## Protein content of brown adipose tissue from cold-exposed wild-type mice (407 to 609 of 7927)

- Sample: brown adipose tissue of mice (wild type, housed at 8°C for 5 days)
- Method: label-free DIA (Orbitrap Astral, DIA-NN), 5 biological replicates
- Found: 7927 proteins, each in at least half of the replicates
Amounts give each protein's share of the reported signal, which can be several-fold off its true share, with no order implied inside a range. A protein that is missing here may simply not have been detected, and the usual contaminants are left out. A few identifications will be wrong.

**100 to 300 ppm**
Abcb9 [Q9JJ59]; Abhd11 [Q8K4F5]; Acaca [Q5SWU9]; Acad9 [Q8JZN5]; Acadsb [Q9DBL1]; Acat2 [Q8CAY6]; Aco1 [P28271]; Acot9 [Q9R0X4]; Acsf3 [Q3URE1]; Actr1a [P61164]; Adhfe1 [Q8R0N6]; Adk [P55264].
Afg1l [Q3V384]; Akr1a1 [Q9JII6]; Akr7a2 [Q8CG76]; Aldh5a1 [Q8BWF0]; Ap2m1 [P84091]; Apoe [P08226]; Arf5 [P84084]; Arl8a [Q8VEH3]; Atad3a [Q925I1]; Atp5me [Q06185]; Atp5mk [Q78IK2]; Atp6v1a [P50516].
Bckdhb [Q6P3A8]; Bgn [P28653]; Blvrb [Q923D2]; Bpnt1 [Q9Z0S1]; Btf3l4 [Q9CQH7]; C1qbp [O35658]; C3 [P01027]; Capza2 [P47754]; Cct8 [P42932]; Ces1c [P23953]; Cisd3 [B1AR13]; Clic4 [Q9QYB1].
Cltc [Q68FD5]; Cluh [Q5SW19]; Cmpk1 [Q9DBP5]; Coasy [Q9DBL7]; Cog2 [Q921L5]; Coq9 [Q8K1Z0]; Csad [Q9DBE0]; Dcn [P28654]; Dgat1 [Q9Z2A7]; Dhrs7 [Q9CXR1]; Dnaja3 [Q99M87]; Dnpep [Q9Z2W0].
Dpysl2 [O08553]; Dusp3 [Q9D7X3]; Echdc3 [Q9D7J9]; Eci2 [Q9WUR2]; Ehd1 [Q9WVK4]; Eif4a3 [Q91VC3]; Eif5a [P63242]; Esd [Q9R0P3]; Fah [P35505]; Fahd2a [Q3TC72]; Fgb [Q8K0E8]; Fkbp1a [P26883].
Fkbp2 [P45878]; Fmo1 [P50285]; Foxred1 [Q3TQB2]; Ftl1 [P29391]; Ganab [Q8BHN3]; Gbe1 [Q9D6Y9]; Gc [P21614]; Gfm1 [Q8K0D5]; Ghitm [Q91VC9]; Glrx3 [Q9CQM9]; Got2 [P05202]; Gpx1 [P11352].
Grhpr [Q91Z53]; Gsn [P13020]; Gsta4 [P24472]; Gstk1 [Q9DCM2]; Gstp1 [P19157]; H2az1/H2az2 [P0C0S6]; Hk1 [P17710]; Hmgb1 [P63158]; Hnrnpa3 [Q8BG05]; Hnrnpk [P61979]; Hnrnpu [Q8VEK3]; Hspa4 [Q61316].
Hspb1 [P14602]; Hspg2 [Q05793]; Itga1 [Q3V3R4]; Itgb1 [P09055]; Kgd4 [Q9CQX8]; Kng1 [O08677]; Lage3 [Q9CR70]; Lman2 [Q9DBH5]; Lmna [P48678]; Lrpprc [Q6PB66]; Lum [P51885]; Lypla1 [P97823].
Macrod1 [Q922B1]; Maob [Q8BW75]; Mb [P04247]; Mlycd [Q99J39]; Msra [Q9D6Y7]; Mt-Cyb [P00158]; Mtatp8 [P03930]; Mthfd1 [Q922D8]; Mtnd1 [P03888]; Mtnd4 [P03911]; Mtnd5 [P03921]; Myh9 [Q8VDD5].
Nampt [Q99KQ4]; Ndufa3 [Q9CQ91]; Nid1 [P10493]; Nipsnap1 [O55125]; Opa1 [P58281]; Oplah [Q8K010]; Park7 [Q99LX0]; Pcyox1 [Q9CQF9]; Pdia6 [Q922R8]; Pdk2 [Q9JK42]; Pfkp [Q9WUA3]; Pon3 [Q62087].
Por [P37040]; Ppa1 [Q9D819]; Ppa2 [Q91VM9]; Ppp2cb [P62715]; Ppp2r1a [Q76MZ3]; Prkacb [P68181]; Psma1 [Q9R1P4]; Psma6 [Q9QUM9]; Psma7 [Q9Z2U0]; Psmb1 [O09061]; Ptgr2 [Q8VDQ1]; Ptgr3 [Q8BGC4].
Purb [O35295]; UPF0598 protein C8orf82 homolog (Q8VE95); Qdpr [Q8BVI4]; Rab11b [P46638]; Rab12 [P35283]; Rab14 [Q91V41]; Rab2a [P53994]; Rac1 [P63001]; Ran [P62827]; Ranbp1 [P34022]; Rasip1 [Q3U0S6]; Rhoa [Q9QUI0].
Rhoc [Q62159]; Rmdn3 [Q3UJU9]; Romo1 [P60603]; Rpl10a [P53026]; Rpl13 [P47963]; Rpl14 [Q9CR57]; Rpl17 [Q9CPR4]; Rpl18 [P35980]; Rpl22 [P67984]; Rpl23 [P62830]; Rpl23a [P62751]; Rpl27 [P61358].
Rpl3 [P27659]; Rpl4 [Q9D8E6]; Rpl5 [P47962]; Rpl6 [P47911]; Rpl7a [P12970]; Rpl8 [P62918]; Rplp0 [P14869]; Rps11 [P62281]; Rps19 [Q9CZX8]; Rps26 [P62855]; Rps28 [P62858]; Rps3a [P97351].
Rps5 [P97461]; Rps7 [P62082]; Rps9 [Q6ZWN5]; Rsu1 [Q01730]; Sacm1l [Q9EP69]; Scd1 [P13516]; Serbp1 [Q9CY58]; Sfxn1 [Q99JR1]; Sgpl1 [Q8R0X7]; Slc16a1 [P53986]; Slc25a22 [Q9D6M3]; Slc25a35 [Q5SWT3].
Slc25a51 [Q5HZI9]; Slc27a2 [O35488]; Sod1 [P08228]; Spg7 [Q3ULF4]; St13 [Q99L47]; Stip1 [Q60864]; Stom [P54116]; Suclg2 [Q9Z2I8]; Sypl1 [O09117]; Taco1 [Q8K0Z7]; Tln1 [P26039]; Tmed10 [Q9D1D4].
Tmem143 [Q8VD26]; Tst [P52196]; Uqcrh [P99028]; Vapa [Q9WV55]; Vapb [Q9QY76]; Vcl [Q64727]; Vcp [Q01853]; Vps35 [Q9EQH3]; Wdr1 [O88342]; Xab2 [Q9DCD2]; Ywhaq [P68254].